**NVIE_017710 (Putative NorQ like ATPase), Nitrososphaera viennensis**

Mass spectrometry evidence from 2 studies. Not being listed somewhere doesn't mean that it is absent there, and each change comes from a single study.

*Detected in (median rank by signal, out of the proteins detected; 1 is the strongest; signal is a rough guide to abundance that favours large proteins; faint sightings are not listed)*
- cultured cells: rank 280 of 1100 (2 studies, 110 to 440)

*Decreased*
- 0.1 mM vs 2 mM inorganic carbon, with catalase — Nitrososphaera viennensis strain EN76 cultures — 3.1× (n=9)
- 0 mM vs 0.25 mM inorganic carbon, with pyruvate — Nitrososphaera viennensis strain EN76 cultures — 2.7× (n=5)